== DIPK2B – Divergent protein kinase domain 2B, Homo sapiens ==

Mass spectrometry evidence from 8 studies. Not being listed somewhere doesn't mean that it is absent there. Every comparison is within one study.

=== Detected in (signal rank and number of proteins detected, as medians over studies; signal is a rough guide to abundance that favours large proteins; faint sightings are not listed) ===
cerebrospinal fluid — rank 820 of 1200 (4 studies, 600 to 980)
lung endothelial cells — rank 3400 of 8500 (1 study)
blood outgrowth endothelial cells — rank 3400 of 8300 (1 study)
kidney endothelial cells — rank 3500 of 8500 (1 study)
HUVEC — rank 3900 of 8500 (1 study)
brain endothelial cells — rank 4100 of 8500 (1 study)
cardiac endothelial cells — rank 4100 of 8400 (1 study)
liver endothelial cells — rank 4500 of 8400 (1 study)
aortic endothelial cells — rank 5200 of 8600 (1 study)
endothelial colony forming cells — rank 5400 of 8300 (1 study)

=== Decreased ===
50 µM morphine (24 h) vs untreated [extracellular vesicles released by primary human brain microvascular endothelial cells grown in culture]: 1.7-fold (n=3)
100 µM morphine (24 h) vs untreated [extracellular vesicles released by primary human brain microvascular endothelial cells grown in culture]: 1.6-fold (n=3)
subarachnoid hemorrhage vs control [cerebrospinal fluid from human patients]: 1.6-fold (n=4)
interferon gamma vs untreated [cultured human umbilical vein endothelial cells]: 2.1-fold (n=3)